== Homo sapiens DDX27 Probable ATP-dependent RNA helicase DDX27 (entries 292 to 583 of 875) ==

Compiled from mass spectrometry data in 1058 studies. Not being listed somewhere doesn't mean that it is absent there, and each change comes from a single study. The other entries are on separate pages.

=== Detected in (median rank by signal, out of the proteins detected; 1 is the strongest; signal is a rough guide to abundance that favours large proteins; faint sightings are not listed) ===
NIH:OVCAR-3 cells; rank 1400 of 4900 (1 study)
olfactory neuroepithelial cells; rank 1100 of 2900 (1 study)
HFFF2 cells (Homo sapiens with Human betaherpesvirus 5); rank 1600 of 6800 (1 study)
WM239A cells; rank 1700 of 7200 (1 study)
ES-2 cells; rank 1400 of 4800 (1 study)
SK-N-SH cells; rank 1200 of 3300 (1 study)
H1792 cells; rank 1100 of 2900 (1 study)
SCaBER cells; rank 1500 of 5400 (1 study)
Ewing sarcoma xenograft tumors (Homo sapiens with Mus musculus); rank 1500 of 5600 (1 study)
C1R cells; rank 950 of 2200 (1 study)
HGEK-16 gingival keratinocytes (Homo sapiens with Aggregatibacter aphrophilus with Aggregatibacter actinomycetemcomitans); rank 1200 of 3300 (1 study)
Hep3B2.1-7 cells; rank 1600 of 6600 (1 study)
osteoblasts; rank 1700 of 7100 (1 study)
pericytes (Homo sapiens with Human immunodeficiency virus 1 with Severe acute respiratory syndrome coronavirus 2); rank 1600 of 6500 (1 study)
AMO-1 cells; rank 1300 of 3900 (2 studies, 380 to 2200)
THP-1 cells; rank 1400 of 4800 (17 studies, middle half 1000 to 1600)
TT cells; rank 1800 of 8100 (1 study)
neural progenitor cells; rank 1600 of 6500 (4 studies, 1300 to 2700)
hepatic stellate cells; rank 1600 of 6400 (1 study)
Ishikawa cells; rank 1700 of 6800 (1 study)
SaOS-2 cells; rank 1500 of 5400 (2 studies, 1200 to 1800)
NB4 cells; rank 1400 of 4900 (2 studies, 1300 to 1600)
SQ20B cells; rank 1200 of 3200 (1 study)
MM6 cells; rank 1600 of 5900 (1 study)
HCCLM3 cells; rank 1600 of 5800 (1 study)
iPSC-derived neuronal cells; rank 1800 of 7600 (1 study)
metastatic pancreatic ductal adenocarcinoma tumor; rank 1700 of 7000 (1 study)
HSMM-C3 cells; rank 1300 of 4100 (1 study)
peripheral blood leukemia cells; rank 1600 of 5600 (3 studies, 1500 to 1600)
H4 cells; rank 1500 of 5100 (1 study)
Kasumi-1 cells; rank 1400 of 4500 (3 studies, 880 to 1500)
LPS141 cells; rank 1700 of 6600 (1 study)
HGEK-16 gingival keratinocytes (Homo sapiens with Aggregatibacter aphrophilus); rank 1200 of 3300 (1 study)
Mono-Mac-6 cells; rank 1600 of 6000 (1 study)
MOLM-13 cells; rank 1500 of 4800 (4 studies, 1300 to 1700)
HGEK-16 gingival keratinocytes; rank 1200 of 3100 (1 study)
HPAF-II cells; rank 1300 of 3800 (2 studies, 1000 to 1600)
HBEC3-KT cells; rank 1400 of 4600 (1 study)
iPSC-derived astrocytes (Homo sapiens with JC polyomavirus); rank 1800 of 7600 (1 study)
Patu-T cells; rank 1100 of 2800 (1 study)
cancer-associated fibroblasts; rank 1700 of 6700 (2 studies, 1400 to 2100)
HGEK-16 gingival keratinocytes (Homo sapiens with Aggregatibacter actinomycetemcomitans); rank 1200 of 3300 (1 study)
MV4-11 cells; rank 1700 of 6300 (6 studies, 1100 to 3400)
keratinocytes; rank 1400 of 4200 (4 studies, 1000 to 2400)
HFFF2 cells; rank 1700 of 6700 (1 study)
UT-7 cells; rank 1600 of 5900 (1 study)
luminal progenitor cells; rank 1600 of 5800 (1 study)
bone marrow plasma cells; rank 1500 of 4900 (2 studies, 1300 to 1700)
iPSC-derived neural cells; rank 1900 of 8300 (1 study)
CD34+ hematopoietic stem/progenitor cells; rank 1800 of 7000 (1 study)
U251 cells; rank 1600 of 5400 (3 studies, 1500 to 2600)
PL45 cells; rank 1100 of 2500 (1 study)
intestine; rank 1100 of 2600 (1 study)
ML-2 cells; rank 1600 of 5800 (1 study)
HPDE cells; rank 1100 of 2500 (1 study)
Caki-2 cells; rank 1200 of 3300 (1 study)
hESC-derived organoids; rank 1800 of 7200 (1 study)
LUHMES cells; rank 1500 of 4700 (2 studies, 1100 to 1900)
MM.1S cells; rank 1600 of 5600 (8 studies, middle half 1400 to 1700)
SK-N-BE(2)-C cells; rank 1500 of 4700 (1 study)
SW48 cells; rank 1300 of 3400 (1 study)
ACHN cells; rank 1300 of 3400 (1 study)
A1847 cells; rank 1500 of 4400 (1 study)
OPM-2 cells; rank 2000 of 8100 (1 study)
N/TERT keratinocytes; rank 1500 of 4700 (1 study)
pleura; rank 1700 of 5500 (1 study)
SCC-25 cells; rank 1300 of 3300 (1 study)
kidney tubules; rank 1600 of 5000 (1 study)
MKL-1 cells (Homo sapiens with Merkel cell polyomavirus); rank 1400 of 3900 (1 study)
colorectal cancer organoids; rank 1800 of 6300 (2 studies, 860 to 2700)
EGI-1 cells; rank 1700 of 5800 (1 study)
patient-derived tumoroids; rank 1800 of 6600 (1 study)
naive T cells; rank 1600 of 5400 (1 study)
iPSC-derived cardiomyocyte differentiation culture; rank 1500 of 4400 (1 study)
lymphoblastoid cells; rank 1400 of 3600 (2 studies, 1100 to 1600)
ChiPS4 cells; rank 1400 of 3900 (1 study)
SK-N-SH cells (Homo sapiens with West Nile virus); rank 1300 of 3200 (1 study)
HMy2.C1R cells; rank 2000 of 7700 (1 study)
peripheral blood mononuclear cells; rank 1800 of 6100 (4 studies, 990 to 4000)
EOL-1 cells; rank 1700 of 5900 (1 study)
Caki-1 cells; rank 1200 of 2800 (2 studies)
HFF-1 cells (Homo sapiens with Human betaherpesvirus 5); rank 1600 of 5100 (1 study)
Capan-2 cells; rank 1400 of 3700 (2 studies, 1200 to 1500)
NCI-H1650 cells; rank 1300 of 3300 (1 study)
activated CD4+ T cells; rank 1400 of 3400 (1 study)
myospheres; rank 1100 of 2500 (1 study)
HUVEC; rank 1900 of 6500 (5 studies, 1700 to 2400)
OKF6/TERT1 cells; rank 1500 of 4100 (1 study)
NCI-H838 cells; rank 1300 of 3100 (1 study)
colorectal adenoma; rank 1700 of 5200 (2 studies, 1600 to 1700)
epidermal keratinocytes; rank 1300 of 3400 (2 studies, 1200 to 1500)
THP-1 cells (Homo sapiens with Semliki Forest virus); rank 1600 of 4900 (1 study)
ovarian carcinoma; rank 1500 of 4400 (1 study)
SK-N-SH cells (Homo sapiens with Japanese encephalitis virus); rank 1300 of 3200 (1 study)
iPSC-derived cardiomyocytes; rank 1800 of 6100 (6 studies, 1500 to 3900)
C-33 A cells; rank 870 of 1400 (1 study)
spleen; rank 1300 of 3200 (1 study)
retinal pigment epithelium; rank 2000 of 7100 (1 study)
peripheral blood AML blasts; rank 1800 of 5500 (1 study)
aortic endothelial cells; rank 2200 of 8600 (1 study)
lung; rank 1800 of 5800 (3 studies, 1600 to 3700)
lung adenocarcinoma cells; rank 2000 of 7100 (2 studies, 240 to 3800)
iPSC-derived astrocytes; rank 2000 of 6800 (4 studies, 1200 to 2500)
hTERT RPE-1 cells; rank 2000 of 7100 (3 studies, 1400 to 2400)
induced regulatory T cells; rank 1400 of 3500 (1 study)
brain endothelial cells; rank 2200 of 8500 (1 study)
SiHa cells; rank 920 of 1400 (1 study)
HK-2 cells (Homo sapiens with Severe acute respiratory syndrome coronavirus 2); rank 1600 of 4300 (1 study)
A549 cells (Homo sapiens with Influenza B virus); rank 1800 of 5300 (1 study)
colon cancer cells; rank 1900 of 6100 (1 study)
BEAS-2B cells; rank 1800 of 5200 (2 studies)
SK-MEL-239 cells; rank 1700 of 4700 (1 study)
SK-OV-3 cells; rank 1700 of 4800 (3 studies, 1600 to 2000)
WM-266-4 cells; rank 1200 of 2500 (1 study)
RPTEC/TERT1 cells; rank 1600 of 4000 (1 study)
pancreas; rank 1800 of 5400 (2 studies, 1500 to 2100)
HFF-1 cells; rank 1800 of 5400 (3 studies, 1600 to 2500)
astrocytes (Homo sapiens with Human immunodeficiency virus 1 with Severe acute respiratory syndrome coronavirus 2); rank 1900 of 5600 (1 study)
GAMG cells; rank 2100 of 7000 (2 studies, 1200 to 3000)
glioblastoma cells; rank 2000 of 6400 (5 studies, 970 to 5400)
liver metastasis; rank 2100 of 7000 (1 study)
iPSC-derived endothelial cells; rank 2100 of 6700 (1 study)
enteroids; rank 2000 of 6300 (1 study)
kidney endothelial cells; rank 2300 of 8500 (1 study)
acute myeloid leukemia cells; rank 1700 of 4300 (1 study)
RPE1 cells; rank 1700 of 4600 (3 studies, 940 to 2900)
glioma stem cells; rank 2100 of 7000 (3 studies, 1900 to 2200)
THP-1 macrophages; rank 1900 of 5500 (5 studies, 640 to 2200)
astrocytes; rank 1800 of 4800 (2 studies, 1700 to 1900)
IGROV1 cells; rank 1900 of 5200 (1 study)
lung endothelial cells; rank 2400 of 8500 (1 study)
pancreatic neuroendocrine neoplasm; rank 2200 of 7000 (1 study)
SET-2 cells; rank 2000 of 5900 (1 study)
HK-2 cells; rank 1800 of 4600 (2 studies, 1400 to 2100)
epidermis; rank 1300 of 2400 (2 studies, 1100 to 1500)
trophoblast stem cells; rank 1900 of 5200 (2 studies)
astrocytes (Homo sapiens with Severe acute respiratory syndrome coronavirus 2); rank 1900 of 5600 (1 study)
peripheral blood leukocytes; rank 1700 of 4100 (1 study)
WPMY-1 cells; rank 1400 of 3100 (1 study)
ECRF24 cells; rank 1500 of 3300 (1 study)
coronary artery endothelial cells; rank 1800 of 4800 (2 studies, 1300 to 2300)
mammary xenograft tumor (Homo sapiens with Mus musculus); rank 2400 of 8100 (1 study)
leukemic stem/progenitor cells; rank 2300 of 7800 (1 study)
HLE-B3 cells; rank 1800 of 4600 (1 study)
EBC-1 cells; rank 2200 of 7100 (1 study)
T cells; rank 1600 of 3900 (4 studies, 410 to 2000)
HPAC cells; rank 1700 of 4300 (2 studies, 1600 to 1800)
HEL cells; rank 2000 of 5500 (1 study)
medulloblastoma; rank 2300 of 7700 (2 studies, 1700 to 3000)
IMR-90 cells; rank 2300 of 7500 (1 study)
KM12L4a cells; rank 2000 of 5600 (1 study)
HEK293A cells; rank 1800 of 4400 (1 study)
intrahepatic cholangiocarcinoma cell lines; rank 1400 of 2700 (1 study)
induced neurons; rank 2200 of 6700 (4 studies, 1800 to 2700)
granulosa cells; rank 1800 of 4600 (2 studies, 1500 to 2200)
BT12 cells; rank 1300 of 2400 (1 study)
conventional CD4+ T cells; rank 1500 of 3000 (1 study)
brainstem organoids; rank 1500 of 3000 (1 study)
CD3+ T cells; rank 1500 of 3100 (1 study)
mobilized peripheral blood CD34+ cells; rank 2500 of 8300 (1 study)
craniopharyngioma; rank 2000 of 5300 (1 study)
B-ALL cells; rank 1200 of 1800 (1 study)
lentoid bodies; rank 2600 of 8700 (1 study)
podocytes; rank 1500 of 2900 (1 study)
ovarian tumor; rank 2400 of 7300 (3 studies, 1600 to 2400)
liver endothelial cells; rank 2600 of 8400 (1 study)
head and neck squamous cell carcinoma tumor; rank 2700 of 9200 (1 study)
placenta barrier model; rank 2300 of 7000 (1 study)
memory T cells; rank 2100 of 5500 (1 study)
Hs 766T cells; rank 1500 of 2700 (1 study)
NT2-D1 cells; rank 2000 of 4800 (1 study)
esophagus; rank 2200 of 5900 (2 studies, 1600 to 2800)
regulatory T cells; rank 1600 of 3100 (1 study)
MOLT-16 cells; rank 1600 of 3400 (1 study)
midbrain organoids; rank 2200 of 6300 (1 study)
pancreatic duct-like organoids; rank 2000 of 5000 (2 studies, 1900 to 2100)
triple-negative breast cancer cells; rank 1400 of 2300 (1 study)
AC16 cells; rank 2300 of 6500 (2 studies, 1300 to 3300)
blood outgrowth endothelial cells; rank 2600 of 8300 (1 study)
SUP-T1 cells; rank 1600 of 3100 (1 study)
cardiac endothelial cells; rank 2600 of 8400 (1 study)
brain microvascular endothelial cells; rank 2100 of 5100 (4 studies, 1800 to 2300)
LS174T cells; rank 2000 of 4700 (2 studies, 1700 to 2300)
skin fibroblasts; rank 1900 of 4400 (5 studies, 1200 to 2400)
iPSC-derived dopaminergic neurons; rank 2700 of 8800 (1 study)
CD34+ bone marrow cells; rank 1900 of 4100 (1 study)
HEK293T cells (Homo sapiens with Severe acute respiratory syndrome coronavirus 2); rank 2100 of 5200 (1 study)
exocrine pancreas parenchyma; rank 2300 of 5900 (1 study)
UPMM3 cells; rank 1700 of 3200 (1 study)
PeTa cells; rank 1800 of 3700 (1 study)
synovial membrane; rank 2500 of 7000 (1 study)
transplanted colon organoids; rank 2000 of 4700 (1 study)
colorectal tumor; rank 2300 of 6100 (3 studies, 1900 to 3400)
dermal fibroblasts; rank 2300 of 5900 (5 studies, 1700 to 2800)
skin; rank 2100 of 5000 (2 studies, 1700 to 2600)
CD4+ CAR-T cells; rank 2100 of 5100 (1 study)
umbilical vein endothelial cells; rank 2200 of 5600 (4 studies, 1100 to 2900)
WaGa cells (Homo sapiens with Merkel cell polyomavirus); rank 1900 of 4200 (1 study)
prostate tumor orthograft (Homo sapiens with Mus musculus); rank 1600 of 3000 (1 study)
KM12C cells; rank 2500 of 6800 (1 study)
AML blasts; rank 2300 of 5800 (2 studies, 1900 to 2700)
breast tumor; rank 2100 of 4600 (5 studies, 1400 to 2500)
iPSC-derived macrophages; rank 2600 of 7200 (2 studies, 2100 to 3000)
endothelial colony forming cells; rank 2800 of 8300 (1 study)
adipose-derived stem cells; rank 1700 of 3100 (1 study)
pancreatic tumor; rank 2700 of 7600 (1 study)
neural stem cells; rank 2800 of 8400 (2 studies, 2300 to 3300)
endothelial cells; rank 2000 of 4300 (1 study)
epidermis of skin equivalent; rank 1900 of 3700 (1 study)
MKN cells; rank 1400 of 2200 (1 study)
H1688 cells; rank 1400 of 2200 (1 study)
DKFZ-BT66 cells; rank 2300 of 5700 (1 study)
CCRF-CEM cells; rank 1900 of 3600 (1 study)
PEER cells; rank 1800 of 3400 (1 study)
VCaP cells; rank 2500 of 6300 (2 studies, 1800 to 3100)
H1975 cells; rank 1700 of 3000 (1 study)
adrenal gland; rank 2600 of 6900 (2 studies, 2500 to 2700)
SCC61 cells; rank 1800 of 3300 (1 study)
hepatocytes; rank 2300 of 5200 (2 studies)
iPSC-derived retinal pigment epithelium; rank 2700 of 7600 (1 study)
Huh-7 Lunet cells; rank 1600 of 2700 (1 study)
diffuse intrinsic pontine glioma cells; rank 1600 of 2600 (1 study)
testis; rank 2400 of 5700 (1 study)
KM12SM cells; rank 2600 of 6700 (1 study)
iPSC-derived microglia; rank 2600 of 6700 (2 studies, 2200 to 3000)
intracellular in epithelial cells (Pseudomonas aeruginosa with Homo sapiens); rank 2100 of 4200 (1 study)
KURAMOCHI cells; rank 2300 of 5100 (1 study)
lung tumor; rank 2600 of 6600 (3 studies, 2100 to 3600)
SUIT-2 cells; rank 1600 of 2500 (1 study)
CD8+ T cells; rank 1700 of 2900 (1 study)
HCT-15 cells; rank 2500 of 5900 (2 studies, 1700 to 3300)
glioblastoma stem cells; rank 1600 of 2500 (1 study)
chronic lymphocytic leukemia cells; rank 2100 of 4000 (2 studies)
NUGC cells; rank 1500 of 2200 (1 study)
jejunal enteroids; rank 2700 of 6700 (1 study)
DKFZ-BT40 cells; rank 2500 of 5600 (1 study)
kidney tubulointerstitium; rank 2700 of 6800 (1 study)
GSC456 glioblastoma stem cells; rank 2700 of 7000 (1 study)
melanoma; rank 2800 of 7400 (2 studies, 1300 to 4400)
SeAx cells; rank 1900 of 3500 (1 study)
aortic smooth muscle cells; rank 2400 of 5300 (1 study)
143B cells; rank 2200 of 4500 (1 study)
P12-ICHIKAWA cells; rank 1900 of 3300 (1 study)
trophectoderm stem cells; rank 1800 of 3000 (1 study)
H1944 cells; rank 1700 of 2700 (1 study)
intermediate monocytes; rank 2100 of 4100 (1 study)
SK-N-BE(2) cells; rank 2700 of 6600 (2 studies, 1000 to 4400)
Huh7 xenograft tumor (Homo sapiens with Mus musculus); rank 2200 of 4400 (1 study)
3D bone model; rank 2000 of 3300 (1 study)
liver; rank 2500 of 5300 (5 studies, 2400 to 4400)
ACH-3P cells; rank 1700 of 2600 (1 study)
CaOV3 cells; rank 2400 of 5000 (1 study)
Merkel cell carcinoma xenograft tumor (Homo sapiens with Mus musculus); rank 3500 of 11000 (1 study)
oral squamous cell carcinoma; rank 2300 of 4600 (1 study)
breast; rank 2800 of 6600 (2 studies, 1300 to 4300)
iPSC-derived myoblasts; rank 2600 of 5700 (1 study)
colon; rank 2300 of 4400 (2 studies, 2200 to 2300)
cerebral organoids; rank 2700 of 6100 (6 studies, 1300 to 3600)
endometrium; rank 2200 of 4000 (1 study)
UPMD2 cells; rank 2000 of 3200 (1 study)
iPSC-derived podocytes; rank 2000 of 3400 (1 study)
limbal epithelial stem cells; rank 2200 of 4100 (1 study)
H4 neuroglioma cells; rank 2100 of 3500 (1 study)
exocrine pancreas; rank 2700 of 5800 (2 studies)
92-1 cells; rank 1900 of 2900 (1 study)
LX-2 cells; rank 3000 of 7300 (2 studies, 1500 to 4600)
dermal lymphatic endothelial cells; rank 2500 of 4600 (1 study)
monocyte-derived macrophages; rank 2700 of 5700 (3 studies, 1500 to 3400)
thoracic aorta; rank 3000 of 6800 (1 study)
bone marrow mesenchymal stromal cells; rank 2600 of 4800 (2 studies, 2100 to 3000)
H226 cells; rank 2100 of 3100 (1 study)
HCC1937 cells; rank 2400 of 4100 (1 study)
skin organoid epidermis; rank 3100 of 7100 (1 study)
bile duct; rank 2500 of 4600 (1 study)
choroid plexus organoids; rank 3000 of 6300 (1 study)
KGN cells; rank 2400 of 4100 (3 studies, 2300 to 3100)
MUTZ-3 cells; rank 2500 of 4200 (1 study)
BxPC-3 cells; rank 2200 of 3300 (3 studies, 1500 to 2200)
RERF-LC-KJ cells; rank 2200 of 3300 (1 study)
MRC-5 cells; rank 2300 of 3500 (1 study)
organotypic epidermis; rank 3200 of 6700 (1 study)
ALL-SIL cells; rank 2300 of 3300 (1 study)
BeWo b30 cells; rank 2500 of 4000 (1 study)
A549-ACE2 cells (Homo sapiens with Severe acute respiratory syndrome-related coronavirus); rank 3000 of 5700 (1 study)
pancreatic stroma; rank 3000 of 5300 (1 study)
blastocyst; rank 3100 of 5800 (1 study)
pancreatic islets; rank 3100 of 5800 (2 studies, 2600 to 3600)
pelvis; rank 3000 of 5400 (1 study)
skull; rank 2700 of 4200 (2 studies, 2100 to 3300)
coronary artery smooth muscle cells; rank 2600 of 4000 (1 study)
QH cells; rank 2500 of 3500 (1 study)
LOUCY cells; rank 2500 of 3600 (1 study)